Gallus gallus PDXK (Pyridoxal kinase)

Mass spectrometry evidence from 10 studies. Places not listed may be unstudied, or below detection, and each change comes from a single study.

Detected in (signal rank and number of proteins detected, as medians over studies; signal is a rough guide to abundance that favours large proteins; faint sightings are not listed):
  liver: #550 of 3300 (2 studies, 400 to 710)
  brain: #1000 of 6300 (1 study)
  DT40 cells: #1500 of 5100 (2 studies, 1100 to 2000)
  bursa of Fabricius (Gallus gallus with Reticuloendotheliosis virus): #1700 of 5600 (1 study)
  embryonic fibroblasts: #1400 of 2300 (1 study)
  chondrogenic micromass culture: #2600 of 5900 (1 study)
  midbrain: #2600 of 5800 (1 study)

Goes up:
  day 15 vs day 1 of chondrogenic culture [chondrogenic micromass cultures from chicken embryonic limb bud chondroprogenitor cells]: 13-fold (n=3)
  day 6 vs day 1 of chondrogenic culture [chondrogenic micromass cultures from chicken embryonic limb bud chondroprogenitor cells]: 8.2-fold (n=3)

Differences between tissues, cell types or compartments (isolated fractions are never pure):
  migrasomes (collagen) vs cell body [Gallus gallus embryo cells]: 1.9-fold lower (n=3)
  migrasomes (trypsin) vs cell body [Gallus gallus embryo cells]: 2.1-fold lower (n=2)